## XXYLT1, Xyloside xylosyltransferase 1 in Homo sapiens (entries 1 to 175 of 351)

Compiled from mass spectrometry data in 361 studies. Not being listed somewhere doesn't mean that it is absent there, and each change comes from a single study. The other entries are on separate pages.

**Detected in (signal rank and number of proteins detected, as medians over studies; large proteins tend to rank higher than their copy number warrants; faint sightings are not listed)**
- mammary xenograft tumor (Homo sapiens with Mus musculus) — no. 1400 of 8100 (1 study)
- cerebrospinal fluid — no. 600 of 1200 (7 studies, 420 to 860)
- neural stem cells — no. 1600 of 8400 (2 studies, 1400 to 1900)
- D283 Med cells — no. 1800 of 9600 (1 study)
- Hs 578T cells — no. 1400 of 5800 (1 study)
- blood outgrowth endothelial cells — no. 1800 of 8300 (1 study)
- 1411H cells — no. 930 of 2100 (1 study)
- liver endothelial cells — no. 2000 of 8400 (1 study)
- Flp-In T-REx 293 cells — no. 2100 of 8300 (1 study)
- dermal microvascular endothelial cells — no. 1900 of 6500 (1 study)
- kidney endothelial cells — no. 2300 of 8500 (1 study)
- 1BR3-hTERT cells — no. 2100 of 7400 (1 study)
- iPSC-derived cardioids — no. 1700 of 4600 (1 study)
- lung endothelial cells — no. 2300 of 8500 (1 study)
- brain endothelial cells — no. 2300 of 8500 (1 study)
- proximal tubular epithelial cells — no. 2000 of 6400 (1 study)
- cardiac endothelial cells — no. 2400 of 8400 (1 study)
- OV231 cells — no. 2200 of 7200 (1 study)
- iPSC-derived neuronal cells — no. 2300 of 7600 (1 study)
- aortic endothelial cells — no. 2100 of 6100 (2 studies, 2000 to 2200)
- aortic smooth muscle cells — no. 1900 of 5300 (1 study)
- HUVEC — no. 2200 of 6500 (5 studies, 2100 to 3800)
- astrocytes — no. 2100 of 5600 (1 study)
- iPSC-derived cardiomyocytes — no. 2200 of 6200 (3 studies, 2200 to 3200)
- endothelial colony forming cells — no. 2600 of 8300 (1 study)
- iPSC-derived astrocytes (Homo sapiens with JC polyomavirus) — no. 2500 of 7600 (1 study)
- OVCAR-3 cells — no. 2700 of 8700 (2 studies, 1700 to 3800)
- iPSC-derived endothelial cells — no. 2400 of 6700 (1 study)
- diffuse intrinsic pontine glioma cells — no. 1900 of 3800 (1 study)
- GSC456 glioblastoma stem cells — no. 2600 of 7000 (1 study)
- iPSC-derived midbrain dopaminergic neurons — no. 2600 of 6800 (2 studies, 2400 to 2800)
- hepatic stellate cells — no. 2500 of 6400 (1 study)
- astrocytes (Homo sapiens with Human immunodeficiency virus 1 with Severe acute respiratory syndrome coronavirus 2) — no. 2400 of 5600 (1 study)
- H4 cells — no. 2300 of 5100 (1 study)
- astrocytes (Homo sapiens with Severe acute respiratory syndrome coronavirus 2) — no. 2400 of 5600 (1 study)
- osteoblasts — no. 2700 of 7100 (1 study)
- LM2 cells — no. 2800 of 7400 (1 study)
- BE(2)-C cells — no. 2800 of 7400 (1 study)
- neural progenitor cells — no. 2800 of 7300 (3 studies, 2200 to 3000)
- NCI-H660 cells — no. 3200 of 9500 (1 study)
- valve interstitial cells — no. 2900 of 7600 (1 study)
- PEO1 cells — no. 2600 of 6300 (1 study)
- iPSC-derived cardiac cells — no. 2800 of 6800 (1 study)
- hESC-derived organoids — no. 2800 of 7200 (1 study)
- TEX cells — no. 2800 of 6800 (1 study)
- mesenchymal stem cells — no. 2800 of 6800 (1 study)
- HT-1080 cells — no. 3100 of 8500 (2 studies, 1700 to 4500)
- ovarian clear cell carcinoma cells — no. 2700 of 6100 (1 study)
- cerebral organoids — no. 2900 of 7200 (4 studies, 2200 to 4100)
- iPSC-derived podocytes — no. 2000 of 3400 (1 study)
- LGG275 astrocytoma cells — no. 2500 of 5300 (1 study)
- glioma stem cells — no. 3200 of 8500 (2 studies, 2700 to 3700)
- GP2d cells — no. 2700 of 6200 (1 study)
- mature monocyte-derived dendritic cells (Homo sapiens with human herpesvirus 1) — no. 2200 of 3800 (1 study)
- osteosarcoma cells — no. 3000 of 7100 (1 study)
- A673 cells — no. 2700 of 5900 (2 studies, 1900 to 3500)
- placenta barrier model — no. 3000 of 7000 (1 study)
- liver sinusoidal endothelial cells — no. 2900 of 6800 (1 study)
- iPSC-derived neurons — no. 3200 of 8100 (3 studies, 2600 to 3300)
- mature monocyte-derived dendritic cells (Homo sapiens with human herpesvirus 2) — no. 2200 of 3800 (1 study)
- 2-cell embryo — no. 2800 of 6100 (1 study)
- foreskin fibroblasts — no. 3400 of 9000 (1 study)
- iPSC-derived neural cells — no. 3300 of 8300 (1 study)
- Ishikawa cells — no. 3000 of 6800 (1 study)
- coronary artery endothelial cells — no. 2500 of 4800 (1 study)
- IMR-32 cells — no. 2000 of 3200 (1 study)
- A2780 cells — no. 2900 of 6300 (2 studies, 2800 to 3000)
- soleus muscle — no. 2800 of 5800 (1 study)
- bone marrow mesenchymal stem cells — no. 3100 of 7100 (1 study)
- trophectoderm-like cells — no. 3400 of 8600 (1 study)
- iPSC-derived cortical neurons — no. 2700 of 5500 (2 studies, 2400 to 3000)
- cardiac fibroblasts — no. 2300 of 3900 (1 study)
- RH36 cells — no. 2400 of 4300 (1 study)
- Hep3B2.1-7 cells — no. 3100 of 6600 (1 study)
- SCC-25 cells — no. 2200 of 3300 (1 study)
- differentiated neural progenitor cells — no. 2900 of 5900 (1 study)
- MAST109 cells — no. 3600 of 8700 (1 study)
- HFFF-TERT fibroblasts (Homo sapiens with Human betaherpesvirus 5) — no. 3100 of 6200 (1 study)
- brain microvascular endothelial cells — no. 2700 of 4900 (5 studies, 2300 to 3400)
- patient-derived glioblastoma cells — no. 2500 of 4100 (1 study)
- 1321N1 cells — no. 4100 of 11000 (1 study)
- monocyte-derived mature dendritic cells (Homo sapiens with Human alphaherpesvirus 2) — no. 2400 of 3900 (1 study)
- embryonic stem cells — no. 3500 of 8100 (4 studies, 2700 to 4200)
- mesangial cells — no. 3300 of 6800 (1 study)
- pancreatic duct-like organoids — no. 2600 of 4200 (1 study)
- glioblastoma cells — no. 3700 of 8700 (2 studies, 3300 to 4000)
- induced pluripotent stem cells — no. 3500 of 7900 (11 studies, middle half 3300 to 4300)
- MCF7 and T47D cells — no. 3400 of 7400 (1 study)
- granulosa cells — no. 3000 of 5700 (1 study)
- NB1 cells — no. 3600 of 8300 (2 studies, 3400 to 3900)
- HepG2 cells — no. 3500 of 7800 (12 studies, middle half 3200 to 3900)
- monocyte-derived mature dendritic cells (Homo sapiens with Human alphaherpesvirus 1) — no. 2500 of 3900 (1 study)
- pancreatic cancer cells — no. 3100 of 5900 (2 studies, 1800 to 4400)
- cervical squamous cell carcinoma cells — no. 3200 of 6300 (1 study)
- EBC-1 cells — no. 3400 of 7100 (1 study)
- Mast97 cells — no. 3800 of 8700 (1 study)
- bladder cancer cell lines — no. 2800 of 4900 (1 study)
- lentoid bodies — no. 3800 of 8700 (1 study)
- MDA-MB-231 cells — no. 3500 of 7700 (7 studies, 3100 to 5700)
- germinal vesicle oocytes — no. 3100 of 6000 (1 study)
- NIH:OVCAR-3 cells — no. 2800 of 4900 (1 study)
- cortical organoids — no. 3000 of 5500 (2 studies, 2800 to 3200)
- N/TERT-1 keratinocytes — no. 3400 of 6900 (1 study)
- U-937 cells — no. 3300 of 6500 (2 studies, 2900 to 3700)
- SaOS-2 cells — no. 3000 of 5400 (2 studies, 2600 to 3500)
- mature monocyte-derived dendritic cells — no. 2500 of 3800 (1 study)
- SH-SY5Y cells — no. 3700 of 8000 (10 studies, middle half 3300 to 4000)
- cholangiocytes — no. 3600 of 7500 (1 study)
- T-ALL cells — no. 3600 of 7500 (1 study)
- KCNR cells — no. 3900 of 8700 (1 study)
- midbrain organoids — no. 3300 of 6300 (1 study)
- fibroblasts (Homo sapiens with Murine respirovirus) — no. 3600 of 7300 (1 study)
- LNCaP cells — no. 3900 of 8800 (1 study)
- dermal fibroblasts — no. 3200 of 5900 (5 studies, 2600 to 4000)
- umbilical vein endothelial cells — no. 3200 of 5900 (3 studies, 1800 to 3400)
- double-positive cells — no. 3200 of 5800 (1 study)
- MCF7 cells — no. 3700 of 7800 (9 studies, middle half 2800 to 4200)
- PC-3 cells — no. 3600 of 7200 (4 studies, 2400 to 3800)
- iPSC-derived macrophages — no. 4000 of 9100 (1 study)
- tumor — no. 3300 of 6200 (1 study)
- COR-L24 cells — no. 3900 of 8500 (1 study)
- PANC-1 cells — no. 3700 of 7500 (4 studies, 2900 to 5100)
- monocyte-derived mature dendritic cells — no. 2600 of 3900 (1 study)
- SNU-C5 cells (Homo sapiens with Escherichia coli) — no. 4100 of 9100 (1 study)
- HEK293T cells — no. 3600 of 7300 (11 studies, middle half 3300 to 4400)
- neurons — no. 3200 of 5800 (1 study)
- endothelial cells — no. 2800 of 4300 (1 study)
- SNU-C5 cells — no. 3800 of 8000 (1 study)
- Calu-3 cells (Homo sapiens with Severe acute respiratory syndrome coronavirus 2) — no. 3700 of 7400 (3 studies, 3500 to 4400)
- temporal artery — no. 2800 of 4200 (1 study)
- QBI-293 cells — no. 3600 of 7000 (1 study)
- Huh7 cells (Homo sapiens with Severe acute respiratory syndrome coronavirus 2) — no. 3800 of 7600 (1 study)
- NCI-H929 cells — no. 4000 of 8500 (1 study)
- iPSC-derived astrocytes — no. 3600 of 6800 (4 studies, 2200 to 4300)
- MEG-01 cells — no. 3700 of 7300 (2 studies, 2400 to 5000)
- iPSC-derived dopaminergic neurons — no. 4100 of 8800 (1 study)
- CD4+ T cells — no. 3900 of 7700 (2 studies, 3700 to 4100)
- OVSAHO cells — no. 3100 of 5000 (1 study)
- T47D cells — no. 3300 of 5600 (1 study)
- Huh7 cells — no. 3900 of 7600 (7 studies, 3600 to 6100)
- Ramos cells — no. 3700 of 6800 (1 study)
- SW620 cells — no. 3700 of 6800 (3 studies, 3200 to 3700)
- fibroblasts — no. 3800 of 7300 (3 studies, 3500 to 4100)
- Huh7 cells (Homo sapiens with MERS coronavirus) — no. 3700 of 6900 (1 study)
- stem cell-derived cerebral organoids — no. 3400 of 5600 (1 study)
- synovial membrane — no. 3800 of 7000 (1 study)
- BT-20 cells — no. 4100 of 8100 (1 study)
- T-REx-293 cells — no. 3800 of 7100 (2 studies, 3300 to 4300)
- Jurkat cells — no. 3700 of 6600 (2 studies, 2700 to 4600)
- 293T cells — no. 3900 of 7600 (1 study)
- bile duct — no. 3100 of 4600 (1 study)
- Calu-3 cells — no. 3900 of 7400 (2 studies, 3400 to 4500)
- cancer-associated fibroblasts — no. 3600 of 6400 (1 study)
- 293T cells (Homo sapiens with Severe acute respiratory syndrome coronavirus 2) — no. 4000 of 7600 (1 study)
- A549-ACE2 cells (Homo sapiens with Severe acute respiratory syndrome coronavirus 2) — no. 3600 of 6300 (1 study)
- A549-ACE2 cells — no. 3600 of 6300 (1 study)
- SK-N-BE(2) cells — no. 3500 of 6000 (1 study)
- pluripotent stem cells — no. 3500 of 5600 (1 study)
- CaOV3 cells — no. 3300 of 5000 (1 study)
- cultured breast cell line — no. 3900 of 6900 (1 study)
- fibroblasts (Homo sapiens with Human betaherpesvirus 5) — no. 3800 of 6900 (1 study)
- bone marrow mesenchymal stromal cells — no. 3600 of 5800 (1 study)
- SK-MEL-239 cells — no. 3200 of 4700 (1 study)
- medulloblastoma — no. 4100 of 7700 (2 studies, 3900 to 4300)
- SW480 cells — no. 4200 of 8200 (2 studies, 3500 to 5000)
- SK-OV-3 cells — no. 3300 of 4900 (1 study)
- ARPE-19 cells — no. 4300 of 8300 (1 study)
- ME-1 cells — no. 3600 of 5800 (1 study)
- NT2-D1 cells — no. 3300 of 4800 (1 study)
- HEK293 cells — no. 4000 of 7200 (23 studies, middle half 3700 to 4600)
- medulloblastoma tumor — no. 4300 of 8300 (1 study)
- JJN-3 cells — no. 4400 of 8400 (1 study)
- telencephalic organoids — no. 3700 of 5900 (1 study)
- HFFF-TERT fibroblasts — no. 4000 of 6900 (2 studies, 3700 to 4200)
- HFFF-TERT fibroblasts (Homo sapiens with Vaccinia virus) — no. 4000 of 6900 (2 studies, 3900 to 4100)